**Protein composition of liver from mice carrying degron-tag knock-in alleles (1 to 357 of 4284)**

Liver fragments were taken from mice in which genes for mRNA-metabolism proteins had been fused by zygote editing to a degron tag, either dTAG (a mutant FKBP12) or BromoTag. A matching small-molecule degrader is meant to bind the tag and recruit a cellular E3 ubiquitin ligase, so the tagged protein is sent to the proteasome. In this study, dTAG depletion in mice was effective but varied by protein and administration route, and BromoTag showed no in vivo activity. Tagged mice with and without degrader treatment are pooled here, so the list describes liver in general rather than any one condition.

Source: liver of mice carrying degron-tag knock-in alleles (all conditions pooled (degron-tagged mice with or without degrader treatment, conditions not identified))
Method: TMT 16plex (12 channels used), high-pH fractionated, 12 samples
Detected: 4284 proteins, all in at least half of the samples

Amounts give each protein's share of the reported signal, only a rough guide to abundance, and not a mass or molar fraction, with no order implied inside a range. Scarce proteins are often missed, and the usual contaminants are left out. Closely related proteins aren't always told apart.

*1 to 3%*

| gene | protein id | name |
| --- | --- | --- |
| Cps1 | Q8C196 | Carbamoyl-phosphate synthase [ammonia], mitochondrial |

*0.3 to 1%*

| gene | accession | name |
| --- | --- | --- |
| Acaa2 | Q8BWT1 | 3-ketoacyl-CoA thiolase, mitochondrial |
| Actg1 | P63260 | Actin, cytoplasmic 2 |
| Ahcy | P50247 | Adenosylhomocysteinase |
| Alb | P07724 | Albumin |
| Aldh1a1 | P24549 | Aldehyde dehydrogenase 1A1 |
| Aldh1l1 | Q8R0Y6 | Cytosolic 10-formyltetrahydrofolate dehydrogenase |
| Aldob | Q91Y97 | Fructose-bisphosphate aldolase B |
| Ass1 | P16460 | Argininosuccinate synthase |
| Atp5f1b | P56480 | ATP synthase F(1) complex catalytic subunit beta, mitochondrial |
| Bhmt | O35490 | Betaine--homocysteine S-methyltransferase 1 |
| Cat | P24270 | Catalase |
| Fabp1 | P12710 | Fatty acid-binding protein, liver |
| Fasn | P19096 | Fatty acid synthase |
| Fbp1 | Q9QXD6 | Fructose-1,6-bisphosphatase 1 |
| Gapdh | P16858 | Glyceraldehyde-3-phosphate dehydrogenase |
| Glud1 | P26443 | Glutamate dehydrogenase 1, mitochondrial |
| Gstm1 | P10649 | Glutathione S-transferase Mu 1 |
| Hmgcs2 | P54869 | Hydroxymethylglutaryl-CoA synthase, mitochondrial |
| Hspa5 | P20029 | Endoplasmic reticulum chaperone BiP |
| Hspa8 | P63017 | Heat shock cognate 71 kDa protein |
| Hspa9 | P38647 | Stress-70 protein, mitochondrial |
| Hspd1 | P63038 | 60 kDa heat shock protein, mitochondrial |
| Myh9 | Q8VDD5 | Myosin-9 |
| Rgn | Q64374 | Regucalcin |
| Scp2 | P32020 | Sterol carrier protein 2 |

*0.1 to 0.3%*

| gene name | accession | protein |
| --- | --- | --- |
| Aass | Q99K67 | Alpha-aminoadipic semialdehyde synthase, mitochondrial |
| Abat | P61922 | 4-aminobutyrate aminotransferase, mitochondrial |
| Acaa1a | Q921H8 | 3-ketoacyl-CoA thiolase A, peroxisomal |
| Acadl | P51174 | Long-chain specific acyl-CoA dehydrogenase, mitochondrial |
| Acadvl | P50544 | Very long-chain specific acyl-CoA dehydrogenase, mitochondrial |
| Acat1 | Q8QZT1 | Acetyl-CoA acetyltransferase, mitochondrial |
| Acly | Q91V92 | ATP-citrate synthase |
| Aco1 | P28271 | Cytoplasmic aconitate hydratase |
| Aco2 | Q99KI0 | Aconitate hydratase, mitochondrial |
| Acox1 | Q9R0H0 | Peroxisomal acyl-coenzyme A oxidase 1 |
| Acsf2 | Q8VCW8 | Medium-chain acyl-CoA ligase ACSF2, mitochondrial |
| Acsl1 | P41216 | Long-chain-fatty-acid--CoA ligase 1 |
| Acsl5 | Q8JZR0 | Long-chain-fatty-acid--CoA ligase 5 |
| Acsm1 | Q91VA0 | Acyl-coenzyme A synthetase ACSM1, mitochondrial |
| Actn4 | P57780 | Alpha-actinin-4 |
| Adh1 | P00329 | Alcohol dehydrogenase 1 |
| Adh5 | P28474 | Alcohol dehydrogenase class-3 |
| Adk | P55264 | Adenosine kinase |
| Agl | F8VPN4 | Glycogen debranching enzyme |
| Ak2 | Q9WTP6 | Adenylate kinase 2, mitochondrial |
| Akr1c6 | P70694 | Estradiol 17 beta-dehydrogenase 5 |
| Aldh1b1 | Q9CZS1 | Aldehyde dehydrogenase X, mitochondrial |
| Aldh2 | P47738 | Aldehyde dehydrogenase, mitochondrial |
| Aldh4a1 | Q8CHT0 | Delta-1-pyrroline-5-carboxylate dehydrogenase, mitochondrial |
| Aldh6a1 | Q9EQ20 | Methylmalonate-semialdehyde/malonate-semialdehyde dehydrogenase [acylating], mitochondrial |
| Aldh7a1 | Q9DBF1 | Alpha-aminoadipic semialdehyde dehydrogenase |
| Aldh8a1 | Q8BH00 | 2-aminomuconic semialdehyde dehydrogenase |
| Aldh9a1 | Q9JLJ2 | 4-trimethylaminobutyraldehyde dehydrogenase |
| Anxa6 | P14824 | Annexin A6 |
| Apoa1 | Q00623 | Apolipoprotein A-I |
| Apob | E9Q414 | Apolipoprotein B-100 |
| Arg1 | Q61176 | Arginase-1 |
| Asl | Q91YI0 | Argininosuccinate lyase |
| Atp5f1a | Q03265 | ATP synthase F(1) complex subunit alpha, mitochondrial |
| Atp5pd | Q9DCX2 | ATP synthase peripheral stalk subunit d, mitochondrial |
| Bdh1 | Q80XN0 | D-beta-hydroxybutyrate dehydrogenase, mitochondrial |
| C3 | P01027 | Complement C3 |
| Ca3 | P16015 | Carbonic anhydrase 3 |
| Calm3/Calm2/Calm1 | P0DP28 | Calmodulin-3 |
| Calr | P14211 | Calreticulin |
| Canx | P35564 | Calnexin |
| Ces1d | Q8VCT4 | Carboxylesterase 1D |
| Ces1f | Q91WU0 | Carboxylesterase 1F |
| Ces3a | Q63880 | Carboxylesterase 3A |
| Cltc | Q68FD5 | Clathrin heavy chain 1 |
| Copa | Q8CIE6 | Coatomer subunit alpha |
| Cox4i1 | P19783 | Cytochrome c oxidase subunit 4 isoform 1, mitochondrial |
| Cyb5r3 | Q9DCN2 | NADH-cytochrome b5 reductase 3 |
| Cyp1a2 | P00186 | Cytochrome P450 1A2 |
| Cyp2a12 | P56593 | Cytochrome P450 2A12 |
| Cyp2c29 | Q64458 | Cytochrome P450 2C29 |
| Cyp3a11 | Q64459 | Cytochrome P450 3A11 |
| Dbi | P31786 | Acyl-CoA-binding protein |
| Dmgdh | Q9DBT9 | Dimethylglycine dehydrogenase, mitochondrial |
| Dpyd | Q8CHR6 | Dihydropyrimidine dehydrogenase [NADP(+)] |
| Dpys | Q9EQF5 | Dihydropyrimidinase |
| Dync1h1 | Q9JHU4 | Cytoplasmic dynein 1 heavy chain 1 |
| Eef1a1 | P10126 | Elongation factor 1-alpha 1 |
| Eef2 | P58252 | Elongation factor 2 |
| Ehhadh | Q9DBM2 | Peroxisomal bifunctional enzyme |
| Eif4a1 | P60843 | Eukaryotic initiation factor 4A-I |
| Eno1 | P17182 | Alpha-enolase |
| Ephx2 | P34914 | Bifunctional epoxide hydrolase 2 |
| Eprs1 | Q8CGC7 | Bifunctional glutamate/proline--tRNA ligase |
| Etfa | Q99LC5 | Electron transfer flavoprotein subunit alpha, mitochondrial |
| Etfdh | Q921G7 | Electron transfer flavoprotein-ubiquinone oxidoreductase, mitochondrial |
| Fah | P35505 | Fumarylacetoacetase |
| Fgb | Q8K0E8 | Fibrinogen beta chain |
| Fh | P97807 | Fumarate hydratase, mitochondrial |
| Flnb | Q80X90 | Filamin-B |
| Fmo5 | P97872 | Flavin-containing monooxygenase 5 |
| Fn1 | P11276 | Fibronectin |
| Ftcd | Q91XD4 | Formimidoyltransferase-cyclodeaminase |
| Gc | P21614 | Vitamin D-binding protein |
| Gdi2 | Q61598 | Rab GDP dissociation inhibitor beta |
| Glul | P15105 | Glutamine synthetase |
| Gm4952 | Q5FW57 | Glycine N-acyltransferase-like protein |
| Gnmt | Q9QXF8 | Glycine N-methyltransferase |
| Got1 | P05201 | Aspartate aminotransferase, cytoplasmic |
| Got2 | P05202 | Aspartate aminotransferase, mitochondrial |
| Gpd1 | P13707 | Glycerol-3-phosphate dehydrogenase [NAD(+)], cytoplasmic |
| Gsta3 | P30115 | Glutathione S-transferase A3 |
| Gstp1/Gstp2 | P19157 | Glutathione S-transferase P 1 |
| Gstz1 | Q9WVL0 | Maleylacetoacetate isomerase |
| Haao | Q78JT3 | 3-hydroxyanthranilate 3,4-dioxygenase |
| Hacl1 | Q9QXE0 | 2-hydroxyacyl-CoA lyase 1 |
| Hadha | Q8BMS1 | Trifunctional enzyme subunit alpha, mitochondrial |
| Hadhb | Q99JY0 | Trifunctional enzyme subunit beta, mitochondrial |
| Hba | P01942 | Hemoglobin subunit alpha |
| Hbb-b2 | P02089 | Hemoglobin subunit beta-2 |
| Hdlbp | Q8VDJ3 | Vigilin |
| Hgd | O09173 | Homogentisate 1,2-dioxygenase |
| Hnrnpu | Q8VEK3 | Heterogeneous nuclear ribonucleoprotein U |
| Hpd | P49429 | 4-hydroxyphenylpyruvate dioxygenase |
| Hsd17b4 | P51660 | Peroxisomal multifunctional enzyme type 2 |
| Hsp90ab1 | P11499 | Heat shock protein HSP 90-beta |
| Hsp90b1 | P08113 | Endoplasmin |
| Idh1 | O88844 | Isocitrate dehydrogenase [NADP] cytoplasmic |
| Idh2 | P54071 | Isocitrate dehydrogenase [NADP], mitochondrial |
| Inmt | P40936 | Indolethylamine N-methyltransferase |
| Iqgap2 | Q3UQ44 | Ras GTPase-activating-like protein IQGAP2 |
| Krt18 | P05784 | Keratin, type I cytoskeletal 18 |
| Krt8 | P11679 | Keratin, type II cytoskeletal 8 |
| Lap3 | Q9CPY7 | Cytosol aminopeptidase |
| Ldha | P06151 | L-lactate dehydrogenase A chain |
| Lrp1 | Q91ZX7 | Prolow-density lipoprotein receptor-related protein 1 |
| Lrpprc | Q6PB66 | Leucine-rich PPR motif-containing protein, mitochondrial |
| Mat1a | Q91X83 | S-adenosylmethionine synthase isoform type-1 |
| Mdh1 | P14152 | Malate dehydrogenase, cytoplasmic |
| Mdh2 | P08249 | Malate dehydrogenase, mitochondrial |
| Me1 | P06801 | NADP-dependent malic enzyme |
| Mthfd1 | Q922D8 | C-1-tetrahydrofolate synthase, cytoplasmic |
| Mttp | O08601 | Microsomal triglyceride transfer protein large subunit |
| Mug1 | P28665 | Murinoglobulin-1 |
| Mup14 | A2CEK7 | Major urinary protein 12 |
| Ncl | P09405 | Nucleolin |
| Ndufs1 | Q91VD9 | NADH-ubiquinone oxidoreductase 75 kDa subunit, mitochondrial |
| Ogdh | Q60597 | 2-oxoglutarate dehydrogenase complex component E1 |
| Otc | P11725 | Ornithine transcarbamylase, mitochondrial |
| P4hb | P09103 | Protein disulfide-isomerase |
| Pah | P16331 | Phenylalanine-4-hydroxylase |
| Pc | Q05920 | Pyruvate carboxylase, mitochondrial |
| Pcca | Q91ZA3 | Propionyl-CoA carboxylase alpha chain, mitochondrial |
| Pck1 | Q9Z2V4 | Phosphoenolpyruvate carboxykinase, cytosolic [GTP] |
| Pdia3 | P27773 | Protein disulfide-isomerase A3 |
| Pdia4 | P08003 | Protein disulfide-isomerase A4 |
| Pebp1 | P70296 | Phosphatidylethanolamine-binding protein 1 |
| Pgk1 | P09411 | Phosphoglycerate kinase 1 |
| Pgm1 | Q9D0F9 | Phosphoglucomutase-1 |
| Plec | Q9QXS1 | Plectin |
| Por | P37040 | NADPH--cytochrome P450 reductase |
| Ppa1 | Q9D819 | Inorganic pyrophosphatase |
| Ppia | P17742 | Peptidyl-prolyl cis-trans isomerase A |
| Ppib | P24369 | Peptidyl-prolyl cis-trans isomerase B |
| Prdx1 | P35700 | Peroxiredoxin-1 |
| Prdx6 | O08709 | Peroxiredoxin-6 |
| Pygl | Q9ET01 | Glycogen phosphorylase, liver form |
| Pzp | Q61838 | Pregnancy zone protein |
| Rdx | P26043 | Radixin |
| Rida | P52760 | 2-iminobutanoate/2-iminopropanoate deaminase |
| Rrbp1 | Q99PL5 | Ribosome-binding protein 1 |
| Sardh | Q99LB7 | Sarcosine dehydrogenase, mitochondrial |
| Sdha | Q8K2B3 | Succinate dehydrogenase [ubiquinone] flavoprotein subunit, mitochondrial |
| Sec14l2 | Q99J08 | SEC14-like protein 2 |
| Selenbp2 | Q63836 | Selenium-binding protein 2 |
| Shmt1 | P50431 | Serine hydroxymethyltransferase, cytosolic |
| Slc25a13 | Q9QXX4 | Electrogenic aspartate/glutamate antiporter SLC25A13, mitochondrial |
| Slc25a5 | P51881 | ADP/ATP translocase 2 |
| Slc27a2 | O35488 | Long-chain fatty acid transport protein 2 |
| Snd1 | Q78PY7 | Staphylococcal nuclease domain-containing protein 1 |
| Sord | Q64442 | Sorbitol dehydrogenase |
| Sptan1 | P16546 | Spectrin alpha chain, non-erythrocytic 1 |
| Sptbn1 | Q62261 | Spectrin beta chain, non-erythrocytic 1 |
| Tars1 | Q9D0R2 | Threonine--tRNA ligase 1, cytoplasmic |
| Tf | Q921I1 | Serotransferrin |
| Tkfc | Q8VC30 | Triokinase/FMN cyclase |
| Tkt | P40142 | Transketolase |
| Tln1 | P26039 | Talin-1 |
| Tuba1c | P68373 | Tubulin alpha-1C chain |
| Tubb4b | P68372 | Tubulin beta-4B chain |
| Uba1 | Q02053 | Ubiquitin-like modifier-activating enzyme 1 |
| Ugdh | O70475 | UDP-glucose 6-dehydrogenase |
| Ugp2 | Q91ZJ5 | UTP--glucose-1-phosphate uridylyltransferase |
| Ugt1a1 | Q63886 | UDP-glucuronosyltransferase 1A1 |
| Uox | P25688 | Uricase |
| Uroc1 | Q8VC12 | Urocanate hydratase |
| Vcp | Q01853 | Transitional endoplasmic reticulum ATPase |
| Vdac1 | Q60932 | Non-selective voltage-gated ion channel VDAC1 |

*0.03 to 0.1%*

| gene | accession | protein |
| --- | --- | --- |
| Aadac | Q99PG0 | Arylacetamide deacetylase |
| Aars1 | Q8BGQ7 | Alanine--tRNA ligase, cytoplasmic |
| Abcb11 | Q9QY30 | Bile salt export pump |
| Abcd3 | P55096 | ATP-binding cassette sub-family D member 3 |
| Abhd14b | Q8VCR7 | Putative protein-lysine deacylase ABHD14B |
| Acaca | Q5SWU9 | Acetyl-CoA carboxylase 1 |
| Acad11 | Q80XL6 | Acyl-CoA dehydrogenase family member 11 |
| Acadm | P45952 | Medium-chain specific acyl-CoA dehydrogenase, mitochondrial |
| Acads | Q07417 | Short-chain specific acyl-CoA dehydrogenase, mitochondrial |
| Acat3 | Q80X81 | acetyl-CoA C-acetyltransferase |
| Acox2 | Q9QXD1 | Peroxisomal acyl-coenzyme A oxidase 2 |
| Acsm5 | Q8BGA8 | Acyl-coenzyme A synthetase ACSM5, mitochondrial |
| Acta1/Actc1 | P68134 | Actin, alpha skeletal muscle |
| Actr3 | Q99JY9 | Actin-related protein 3 |
| Aifm1 | Q9Z0X1 | Apoptosis-inducing factor 1, mitochondrial |
| Akr1a1 | Q9JII6 | Aldo-keto reductase family 1 member A1 |
| Akr1c13 | Q8VC28 | Aldo-keto reductase family 1 member C13 |
| Akr1c14 | Q91WT7 | 3-alpha-hydroxysteroid dehydrogenase type 1 |
| Akr1d1 | Q8VCX1 | Aldo-keto reductase family 1 member D1 |
| Aldh1a7 | O35945 | Aldehyde dehydrogenase, cytosolic 1 |
| Aldh3a2 | P47740 | Aldehyde dehydrogenase family 3 member A2 |
| Atp1a1 | Q8VDN2 | Sodium/potassium-transporting ATPase subunit alpha-1 |
| Atp2a2 | O55143 | Sarcoplasmic/endoplasmic reticulum calcium ATPase 2 |
| Atp5pf | P97450 | ATP synthase peripheral stalk subunit F6, mitochondrial |
| Bckdha | P50136 | 2-oxoisovalerate dehydrogenase subunit alpha, mitochondrial |
| Bphl | Q8R164 | Serine hydrolase BPHL |
| Cap1 | P40124 | Adenylyl cyclase-associated protein 1 |
| Cbs | Q91WT9 | Cystathionine beta-synthase |
| Cct3 | P80318 | T-complex protein 1 subunit gamma |
| Cct8 | P42932 | T-complex protein 1 subunit theta |
| Ces1 | Q8VCC2 | Liver carboxylesterase 1 |
| Ces2a | Q8QZR3 | Pyrethroid hydrolase Ces2a |
| Cfl1 | P18760 | Cofilin-1 |
| Chdh | Q8BJ64 | Choline dehydrogenase, mitochondrial |
| Cluh | Q5SW19 | Clustered mitochondria protein homolog |
| Col6a3 | A0A087WS16 | Collagen, type VI, alpha 3 |
| Comt | O88587 | Catechol O-methyltransferase |
| Copb1 | Q9JIF7 | Coatomer subunit beta |
| Cpt2 | P52825 | Carnitine O-palmitoyltransferase 2, mitochondrial |
| Crot | Q9DC50 | Peroxisomal carnitine O-octanoyltransferase |
| Cth | Q8VCN5 | Cystathionine gamma-lyase |
| Ctsb | P10605 | Cathepsin B |
| Ctsd | P18242 | Cathepsin D |
| Cyc1 | Q9D0M3 | Cytochrome c1, heme protein, mitochondrial |
| Cyp2c37 | P56654 | Cytochrome P450 2C37 |
| Cyp2c67 | Q569X9 | Cytochrome P450, family 2, subfamily c, polypeptide 67 |
| Cyp2d10 | P24456 | Cytochrome P450 2D10 |
| Cyp2d26 | Q8CIM7 | Cytochrome P450 2D26 |
| Cyp2e1 | Q05421 | Cytochrome P450 2E1 |
| Cyp2f2 | P33267 | Cytochrome P450 2F2 |
| Dars1 | Q922B2 | Aspartate--tRNA ligase, cytoplasmic |
| Dbt | P53395 | Lipoamide acyltransferase component of branched-chain alpha-keto acid dehydrogenase complex, mitochondrial |
| Ddt | O35215 | D-dopachrome decarboxylase |
| Decr1 | Q9CQ62 | 2,4-dienoyl-CoA reductase [(3E)-enoyl-CoA-producing], mitochondrial |
| Dhtkd1 | A2ATU0 | 2-oxoadipate dehydrogenase complex component E1 |
| Echs1 | Q8BH95 | Enoyl-CoA hydratase, mitochondrial |
| Egfr | Q01279 | Epidermal growth factor receptor |
| Eif3a | P23116 | Eukaryotic translation initiation factor 3 subunit A |
| Ephx1 | Q9D379 | Epoxide hydrolase 1 |
| Esd | Q9R0P3 | S-formylglutathione hydrolase |
| Etfb | Q9DCW4 | Electron transfer flavoprotein subunit beta |
| Fabp5 | Q05816 | Fatty acid-binding protein 5 |
| Fdps | Q920E5 | Farnesyl pyrophosphate synthase |
| Fgg | Q8VCM7 | Fibrinogen gamma chain |
| Fth1 | P09528 | Ferritin heavy chain |
| Ganab | Q8BHN3 | Neutral alpha-glucosidase AB |
| Gbe1 | Q9D6Y9 | 1,4-alpha-glucan-branching enzyme |
| Gcdh | Q60759 | Glutaryl-CoA dehydrogenase, mitochondrial |
| Glo1 | Q9CPU0 | Lactoylglutathione lyase |
| Glyat | Q91XE0 | Glycine N-acyltransferase |
| Gpi | P06745 | Glucose-6-phosphate isomerase |
| Gpt | Q8QZR5 | Alanine aminotransferase 1 |
| Gpx1 | P11352 | Glutathione peroxidase 1 |
| Grhpr | Q91Z53 | Glyoxylate reductase/hydroxypyruvate reductase |
| Gstk1 | Q9DCM2 | Glutathione S-transferase kappa 1 |
| Gstm2 | P15626 | Glutathione S-transferase Mu 2 |
| Gulo | P58710 | L-gulonolactone oxidase |
| H2bc12/H2bc4/H2bc9/… | Q8CGP1 | Histone H2B type 1-K |
| H4c1 | P62806 | Histone H4 |
| Hadh | Q61425 | Hydroxyacyl-coenzyme A dehydrogenase, mitochondrial |
| Hal | P35492 | Histidine ammonia-lyase |
| Hibadh | Q99L13 | 3-hydroxyisobutyrate dehydrogenase, mitochondrial |
| Hibch | Q8QZS1 | 3-hydroxyisobutyryl-CoA hydrolase, mitochondrial |
| Hmgb1 | P63158 | High mobility group protein B1 |
| Hnrnpa2b1 | O88569 | Heterogeneous nuclear ribonucleoproteins A2/B1 |
| Hnrnpa3 | Q8BG05 | Heterogeneous nuclear ribonucleoprotein A3 |
| Hpx | Q91X72 | Hemopexin |
| Hsd11b1 | P50172 | 11-beta-hydroxysteroid dehydrogenase 1 |
| Hsp90aa1 | P07901 | Heat shock protein HSP 90-alpha |
| Hspa4 | Q61316 | Heat shock 70 kDa protein 4 |
| Hspg2 | Q05793 | Basement membrane-specific heparan sulfate proteoglycan core protein |
| Hyou1 | Q9JKR6 | Hypoxia up-regulated protein 1 |
| Ivd | Q9JHI5 | Isovaleryl-CoA dehydrogenase, mitochondrial |
| Khk | P97328 | Ketohexokinase |
| Kmo | Q91WN4 | Kynurenine 3-monooxygenase |
| Lonp1 | Q8CGK3 | Lon protease homolog, mitochondrial |
| Maob | Q8BW75 | Amine oxidase [flavin-containing] B |
| Mgst1 | Q91VS7 | Microsomal glutathione S-transferase 1 |
| Mmut | P16332 | Methylmalonyl-CoA mutase, mitochondrial |
| Mrc1 | Q61830 | Macrophage mannose receptor 1 |
| Mtarc2 | Q922Q1 | Mitochondrial amidoxime reducing component 2 |
| Mtco2 | P00405 | Cytochrome c oxidase subunit 2 |
| Ndrg2 | Q9QYG0 | Protein NDRG2 |
| Ndufv1 | Q91YT0 | NADH dehydrogenase [ubiquinone] flavoprotein 1, mitochondrial |
| Nipsnap1 | O55125 | Protein NipSnap homolog 1 |
| Nit2 | Q9JHW2 | Omega-amidase NIT2 |
| Nnt | Q61941 | NAD(P) transhydrogenase, mitochondrial |
| Nqo2 | Q9JI75 | Ribosyldihydronicotinamide dehydrogenase [quinone] |
| Oat | P29758 | Ornithine aminotransferase, mitochondrial |
| Pabpc1 | P29341 | Polyadenylate-binding protein 1 |
| Papss2 | O88428 | Bifunctional 3'-phosphoadenosine 5'-phosphosulfate synthase 2 |
| Pbld2 | Q9CXN7 | Phenazine biosynthesis-like domain-containing protein 2 |
| Pgam1 | Q9DBJ1 | Phosphoglycerate mutase 1 |
| Phb1 | P67778 | Prohibitin 1 |
| Pipox | Q9D826 | Peroxisomal sarcosine oxidase |
| Pklr | P53657 | Pyruvate kinase PKLR |
| Plg | P20918 | Plasminogen |
| Pls3 | Q99K51 | Plastin-3 |
| Prdx5 | P99029 | Peroxiredoxin-5, mitochondrial |
| Psap | Q61207 | Prosaposin |
| Psmd1 | Q3TXS7 | 26S proteasome non-ATPase regulatory subunit 1 |
| Q91V76 | Q91V76 | Ester hydrolase C11orf54 homolog |
| Qdpr | Q8BVI4 | Dihydropteridine reductase |
| Rack1 | P68040 | Small ribosomal subunit protein RACK1 |
| Rdh7 | O88451 | Retinol dehydrogenase 7 |
| Rpl10a | P53026 | Large ribosomal subunit protein uL1 |
| Rpl17 | Q9CPR4 | Large ribosomal subunit protein uL22 |
| Rpl3 | P27659 | Large ribosomal subunit protein uL3 |
| Rpl4 | Q9D8E6 | Large ribosomal subunit protein uL4 |
| Rpl5 | P47962 | Large ribosomal subunit protein uL18 |
| Rplp2 | P99027 | Large ribosomal subunit protein P2 |
| Rpn1 | Q91YQ5 | Dolichyl-diphosphooligosaccharide--protein glycosyltransferase subunit 1 |
| Rps2 | P25444 | Small ribosomal subunit protein uS5 |
| Rps27a/Uba52/Ubb/… | P62983 | Ubiquitin-ribosomal protein eS31 fusion protein |
| Rps3 | P62908 | Small ribosomal subunit protein uS3 |
| Rpsa | P14206 | Small ribosomal subunit protein uS2 |
| Sdhb | Q9CQA3 | Succinate dehydrogenase [ubiquinone] iron-sulfur subunit, mitochondrial |
| Sec31a | Q3UPL0 | Protein transport protein Sec31A |
| Selenbp1 | P17563 | Methanethiol oxidase |
| Serpina1d | Q00897 | Alpha-1-antitrypsin 1-4 |
| Serpina3k | P07759 | Serine protease inhibitor A3K |
| Shmt2 | Q9CZN7 | Serine hydroxymethyltransferase, mitochondrial |
| Slc25a3 | Q8VEM8 | Solute carrier family 25 member 3 |
| Slc27a5 | Q4LDG0 | Long-chain fatty acid transport protein 5 |
| Sptbn2 | Q68FG2 | Spectrin beta chain |
| Stard10 | Q9JMD3 | START domain-containing protein 10 |
| Stip1 | Q60864 | Stress-induced-phosphoprotein 1 |
| Sucla2 | Q9Z2I9 | Succinate--CoA ligase [ADP-forming] subunit beta, mitochondrial |
| Suclg2 | Q9Z2I8 | Succinate--CoA ligase [GDP-forming] subunit beta, mitochondrial |
| Tgm2 | P21981 | Protein-glutamine gamma-glutamyltransferase 2 |
| Tpi1 | P17751 | Triosephosphate isomerase |
| Trap1 | Q9CQN1 | Heat shock protein 75 kDa, mitochondrial |
| Tst | P52196 | Thiosulfate sulfurtransferase |
| Tufm | Q8BFR5 | Elongation factor Tu, mitochondrial |
| Txn | P10639 | Thioredoxin |
| Ugt2b1 | Q8R084 | UDP-glucuronosyltransferase |
| Ugt2b17 | P17717 | UDP-glucuronosyltransferase 2B17 |
| Uqcrc1 | Q9CZ13 | Cytochrome b-c1 complex subunit 1, mitochondrial |
| Uqcrc2 | Q9DB77 | Cytochrome b-c1 complex subunit 2, mitochondrial |
| Vcl | Q64727 | Vinculin |
| Vwa8 | Q8CC88 | von Willebrand factor A domain-containing protein 8 |
| Xdh | Q00519 | Xanthine dehydrogenase/oxidase |
| Ywhae | P62259 | 14-3-3 protein epsilon |

The most abundant proteins are hepatocyte enzymes: carbamoyl-phosphate synthase 1, argininosuccinate synthase and ornithine transcarbamylase of the urea cycle, methionine-cycle and folate enzymes such as Bhmt, Ahcy and Aldh1l1, and fatty acid synthase, alongside secreted albumin and transferrin. Hemoglobin beta ranks high because liver holds a lot of blood.